**SSK1 – Osmolarity two-component system protein SSK1, Saccharomyces cerevisiae**

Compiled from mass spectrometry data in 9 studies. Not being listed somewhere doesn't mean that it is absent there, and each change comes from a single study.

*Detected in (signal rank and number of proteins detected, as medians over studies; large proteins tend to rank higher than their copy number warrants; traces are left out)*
cultured cells [no. 2400 of 4000 (3 studies, 2000 to 3000)]

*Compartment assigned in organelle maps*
cytosol [yeast cells]

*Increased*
Saccharomyces cerevisiae P1 strain colonies grown 4 days on GMA medium | psr1 psr2 double deletion vs wild type | 1.5× (n=3)

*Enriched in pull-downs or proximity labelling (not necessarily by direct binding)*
anti-HA pull-downs from Saccharomyces cerevisiae cell lysates | HA-PUB1 mutant N pull-down vs background control pull-down | 2.2× (n=5)

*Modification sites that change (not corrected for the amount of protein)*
S110 phosphorylation (Q07084): Saccharomyces cerevisiae cells grown in SD medium | PKA inhibitor vs untreated, in exponential growth | 2.7× higher (n=3)
S110 phosphorylation (Q07084): Saccharomyces cerevisiae cells grown in SD medium | 8 days of starvation vs exponential growth, both untreated | 4.3× lower (n=3)
S110 phosphorylation (Q07084): Saccharomyces cerevisiae BY4741 cells | starvation vs exponential growth | 4.1× lower (n=2)
S115 phosphorylation (Q07084): Saccharomyces cerevisiae cells grown in synthetic dextrose complete medium | rapamycin for 1 h vs untreated, in npr1 deletion cells | 4.7× lower (n=3)
S115 phosphorylation (Q07084): Saccharomyces cerevisiae wild-type cells grown in synthetic dextrose complete medium | nitrogen starvation vs exponential growth, wild type | 4× lower (n=6)
S186 phosphorylation (Q07084): Saccharomyces cerevisiae cells grown in synthetic dextrose complete medium | rapamycin for 1 h vs untreated, in npr1 deletion cells | 1.6× higher (n=3)
S186 phosphorylation (Q07084): Saccharomyces cerevisiae wild-type cells grown in synthetic dextrose complete medium | nitrogen starvation vs exponential growth, wild type | 2.1× higher (n=6)
S193 phosphorylation (Q07084): Saccharomyces cerevisiae cells grown in synthetic dextrose complete medium | rapamycin for 1 h vs untreated, in npr1 deletion cells | 2.2× higher (n=3)
S193 phosphorylation (Q07084): Saccharomyces cerevisiae cells grown in SD medium | PKA inhibitor vs untreated, in exponential growth | 5.4× higher (n=3)
S193 phosphorylation (Q07084): Saccharomyces cerevisiae wild-type cells grown in synthetic dextrose complete medium | nitrogen starvation vs exponential growth, wild type | 3× higher (n=6)
S195 phosphorylation (Q07084): Saccharomyces cerevisiae cells grown in SD medium | PKA inhibitor vs untreated, in exponential growth | 5.8× higher (n=3)
S195 phosphorylation (Q07084): Saccharomyces cerevisiae wild-type cells grown in synthetic dextrose complete medium | nitrogen starvation vs exponential growth, wild type | 1.9× higher (n=6)
S380 phosphorylation (Q07084): Saccharomyces cerevisiae cells grown in synthetic dextrose complete medium | rim15 deletion vs wild type, both treated with rapamycin for 1 h | 2.5× higher (n=3)
S587 phosphorylation (Q07084): Saccharomyces cerevisiae cells grown in synthetic dextrose complete medium | rapamycin for 1 h vs untreated, in npr1 deletion cells | 2.1× higher (n=3)
S587 phosphorylation (Q07084): Saccharomyces cerevisiae wild-type cells grown in synthetic dextrose complete medium | nitrogen starvation vs exponential growth, wild type | 1.7× higher (n=6)
S587 phosphorylation (Q07084): Saccharomyces cerevisiae BY4741 cells | starvation vs exponential growth | 12× higher (n=2)
S668 phosphorylation (Q07084): Saccharomyces cerevisiae cells grown in synthetic dextrose complete medium | rapamycin for 1 h vs untreated, in npr1 deletion cells | 3.3× higher (n=3)
S668 phosphorylation (Q07084): Saccharomyces cerevisiae wild-type cells grown in synthetic dextrose complete medium | nitrogen starvation vs exponential growth, wild type | 2.1× higher (n=6)
S673 phosphorylation (Q07084): Saccharomyces cerevisiae cells grown in SD medium | 8 days of starvation vs exponential growth, both untreated | 3.2× lower (n=3)
S673 phosphorylation (Q07084): Saccharomyces cerevisiae BY4741 cells | starvation vs exponential growth | 8.9× lower (n=2)
S703 phosphorylation (Q07084): Saccharomyces cerevisiae BY4741 cells | starvation vs exponential growth | 9.9× higher (n=2)
S90 phosphorylation (Q07084): Saccharomyces cerevisiae cells grown in synthetic dextrose complete medium | rim15 deletion vs wild type, both treated with rapamycin for 1 h | 2.8× lower (n=3)
S90 phosphorylation (Q07084): Saccharomyces cerevisiae cells grown in SD medium | heat shock vs exponential growth, both untreated | 2.2× lower (n=3)
T112 phosphorylation (Q07084): Saccharomyces cerevisiae wild-type cells grown in synthetic dextrose complete medium | nitrogen starvation vs exponential growth, wild type | 2.6× lower (n=6)
T184 phosphorylation (Q07084): Saccharomyces cerevisiae wild-type cells grown in synthetic dextrose complete medium | nitrogen starvation vs exponential growth, wild type | 2.2× higher (n=6)
T693 phosphorylation (Q07084): Saccharomyces cerevisiae BY4741 cells | starvation vs exponential growth | quantified only in Exponential (n=2)